Proteins co-purifying with C-terminally FLAG-tagged RNase J from Synechocystis sp. PCC 6803

RNase J is an endo- and 5′-exoribonuclease that helps RNase E process CRISPR RNAs of a type III-Bv CRISPR-Cas system in this cyanobacterium. Here, RNase J tagged with FLAG at its C-terminus was immunoprecipitated from Synechocystis cell extracts with anti-FLAG antibodies. The co-purifying proteins were compared with those from a control strain expressing FLAG-tagged GFP.

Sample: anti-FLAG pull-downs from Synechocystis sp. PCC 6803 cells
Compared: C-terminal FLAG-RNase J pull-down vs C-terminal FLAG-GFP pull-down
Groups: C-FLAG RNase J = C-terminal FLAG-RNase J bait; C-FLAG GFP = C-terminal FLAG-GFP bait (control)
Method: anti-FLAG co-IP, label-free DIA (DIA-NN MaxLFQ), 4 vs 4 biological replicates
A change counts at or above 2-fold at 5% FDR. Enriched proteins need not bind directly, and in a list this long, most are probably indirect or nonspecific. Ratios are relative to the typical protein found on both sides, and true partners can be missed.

Of 731 proteins tested, 139 were enriched.

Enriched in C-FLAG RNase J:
Ribonuclease J (rnj)  5200-fold
Polyribonucleotide nucleotidyltransferase (pnp)  76-fold
Uncharacterized protein slr1764 (slr1764)  24-fold
Sll0176 protein (sll0176)  13-fold
Thioredoxin-like protein slr1139 (slr1139)  12-fold
Sll1142 protein (sll1142)  11-fold
Response regulator Rre1 (rre1)  9.4-fold
Sll1033 protein (sll1033)  8.1-fold
Phosphoribosylaminoimidazole-succinocarboxamide synthase (purC)  6.6-fold
Molybdopterin biosynthesis MoeB protein (moeB)  6.6-fold
Thylakoid membrane protein slr1796 (slr1796)  6.5-fold
Sll1961 protein (sll1961)  6.3-fold
Cob(I)alamin adenosyltransferase (cobA)  5.7-fold
Ribosome-binding ATPase YchF (ychF)  5.4-fold
Tryptophan synthase alpha chain (trpA)  5.4-fold
Slr0244 protein (slr0244)  5.4-fold
Hydroperoxy fatty acid reductase gpx1 (gpx1)  5.3-fold
Cell division protein FtsZ (ftsZ)  5.2-fold
N5-carboxyaminoimidazole ribonucleotide synthase (purK)  5.2-fold
Slr0552 protein (slr0552)  5.1-fold
Slr1240 protein (slr1240)  5-fold
Slr0006 protein (slr0006)  4.7-fold
Chaperone protein DnaJ 1 (dnaJ1)  4.6-fold
Slr0654 protein (slr0654)  4.5-fold
DNA topoisomerase 1 (topA)  4.5-fold
Thylakoid-associated single-stranded DNA-binding protein slr1034 (slr1034)  4.4-fold
Protein RecA (recA)  4.4-fold
Slr0038 protein (slr0038)  4.2-fold
47 kD protein (slr0609)  4.2-fold
Chaperone protein ClpB 2 (clpB2)  4.1-fold
PatA subfamily (sll0038)  4.1-fold
Translation initiation factor IF-2 (infB)  4.1-fold
Sll1384 protein (sll1384)  4.1-fold
CobW protein (cobW)  4-fold
Thioredoxin (trxA)  4-fold
Slr1628 protein (slr1628)  4-fold
ATP-dependent Clp protease regulatory subunit (clpC)  3.9-fold
Sll0048 protein (sll0048)  3.8-fold
Glycolate oxidase subunit GlcE (glcE)  3.8-fold
Single-stranded DNA-binding protein 1 (ssb)  3.8-fold
CheY subfamily (sll0039)  3.8-fold
Sll0822 protein (sll0822)  3.8-fold
Orange carotenoid-binding protein (slr1963)  3.7-fold
Translation initiation factor IF-3 (infC)  3.7-fold
Gamma-glutamyl phosphate reductase 1 (proA1)  3.7-fold
Uncharacterized protein slr1417 (slr1417)  3.6-fold
Putative arsenical pump-driving ATPase (sll0086)  3.6-fold
Carboxysome assembly protein CcmM (ccmM)  3.6-fold
Phycocyanobilin:ferredoxin oxidoreductase (pcyA)  3.6-fold
Slr1385 protein (slr1385)  3.5-fold
Universal stress protein Sll1654 (sll1654)  3.5-fold
Transcription termination/antitermination protein NusA (nusA)  3.4-fold
OmpR subfamily (slr0947)  3.3-fold
Delta-1-pyrroline-5-carboxylate dehydrogenase (putA)  3.2-fold
Slr1958 protein (slr1958)  3.2-fold
Acyl carrier protein (acpP)  3-fold
Uncharacterized protein slr1717 (slr1717)  3-fold
Sll1106 protein (sll1106)  3-fold
Rubisco operon transcriptional regulator (rbcR)  3-fold
Global nitrogen regulator (ntcA)  2.9-fold
Circadian clock oscillator protein KaiB1 (kaiB1)  2.9-fold
Orotate phosphoribosyltransferase (pyrE)  2.9-fold
Chaperonin GroEL 1 (groEL1)  2.9-fold
Chaperonin GroEL 2 (groEL2)  2.9-fold
Slr1194 protein (slr1194)  2.9-fold
Sll0445 protein (sll0445)  2.9-fold
Glutamate 5-kinase (proB)  2.9-fold
Large ribosomal subunit assembly factor BipA (bipA)  2.9-fold
Sll1687 protein (sll1687)  2.9-fold
Lipid-A-disaccharide synthase (lpxB)  2.8-fold
Signal recognition particle protein (ffh)  2.7-fold
Long-chain acyl-[acyl-carrier-protein] reductase (sll0209)  2.7-fold
Protein translocase subunit SecA (secA)  2.7-fold
Carboxysome shell protein CcmK4 (ccmK4)  2.7-fold
Ssr3341 protein (ssr3341)  2.6-fold
Slr7094 protein (slr7094)  2.6-fold
Diflavin flavoprotein A 1 (dfa1)  2.6-fold
Membrane protein (pilM)  2.6-fold
Sll1201 protein (sll1201)  2.6-fold
Slr0443 protein (slr0443)  2.6-fold
Slr2144 protein (slr2144)  2.6-fold
Septum site-determining protein MinD (minD)  2.5-fold
Slr1794 protein (slr1794)  2.5-fold
Slr0929 protein (slr0929)  2.5-fold
UDP-glucose 4-epimerase (galE)  2.5-fold
Pyruvate kinase 2 (pyk2)  2.5-fold
Sll1150 protein (sll1150)  2.5-fold
CheY subfamily (sll1292)  2.5-fold
Slr2070 protein (slr2070)  2.5-fold
Elongation factor Ts (tsf)  2.5-fold
Aklaviketone reductase (sll1825)  2.5-fold
Slr0731 protein (slr0731)  2.4-fold
Hydroperoxy fatty acid reductase Gpx2 (gpx2)  2.4-fold
Heme oxygenase 1 (pbsA1)  2.3-fold
UPF0367 protein ssl1972 (ssl1972)  2.3-fold
Heat shock protein (htpG)  2.3-fold
Ribosomal protein uS12 methylthiotransferase RimO (rimO)  2.3-fold
Sll1866 protein (sll1866)  2.3-fold
Adenine phosphoribosyltransferase (apt)  2.3-fold
Glutathione S-transferase (gst1)  2.3-fold
Probable ATP-dependent transporter slr0075 (slr0075)  2.2-fold
Sll1109 protein (sll1109)  2.2-fold
Slr1342 protein (slr1342)  2.2-fold
MoxR protein (moxR)  2.1-fold
Co-chaperonin GroES (groES)  2.1-fold
Uncharacterized protein sll1783 (sll1783)  2.1-fold
DNA gyrase subunit B (gyrB)  2.1-fold
D-3-phosphoglycerate dehydrogenase (serA)  2.1-fold
Magnesium-protoporphyrin O-methyltransferase (chlM)  2.1-fold
Probable transcriptional regulatory protein slr0989 (slr0989)  2-fold
Ycf23 protein (ycf23)  2-fold
Chaperone protein DnaK2 (dnaK2)  2-fold
Sll0359 protein (sll0359)  2-fold

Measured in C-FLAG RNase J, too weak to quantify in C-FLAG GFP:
Uncharacterized protein ssl0461 (ssl0461)  4/4 replicates
NarL subfamily (sll1708)  4/4 replicates
Slr1658 protein (slr1658)  4/4 replicates
Slr7060 protein (slr7060)  4/4 replicates
Mannosyltransferase B (rfbU)  4/4 replicates
NarL subfamily (slr1909)  4/4 replicates
Slr0398 protein (slr0398)  4/4 replicates
Sll0414 protein (sll0414)  4/4 replicates
Dephospho-CoA kinase (coaE)  4/4 replicates
Sll0860 protein (sll0860)  4/4 replicates
Ssl6035 protein (ssl6035)  4/4 replicates
Circadian clock oscillator protein KaiA (kaiA)  4/4 replicates
Formamidopyrimidine-DNA glycosylase (mutM)  4/4 replicates
Slr2084 protein (slr2084)  4/4 replicates
Circadian clock protein KaiB3 (kaiB3)  4/4 replicates
Slr0440 protein (slr0440)  4/4 replicates
Slr0626 protein (slr0626)  4/4 replicates
Slr0719 protein (slr0719)  4/4 replicates
Slr6013 protein (slr6013)  4/4 replicates
Peptide chain release factor 3 (prfC)  4/4 replicates
Slr0870 protein (slr0870)  4/4 replicates
Peptide deformylase (def)  4/4 replicates
Slr1732 protein (slr1732)  4/4 replicates
histidine kinase (slr0484)  4/4 replicates
Sll0044 protein (sll0044)  4/4 replicates
Regulatory components of sensory transduction system (sll1673)  4/4 replicates

Polynucleotide phosphorylase (PNPase), a 3′ exoribonuclease typical of bacterial degradosomes, is the most enriched protein after the bait. The uncharacterized protein Slr1764 is also strongly enriched. Fewer proteins were identified in the control pull-downs, so some of the proteins reported only with the bait may simply have been below detection in the controls rather than truly specific.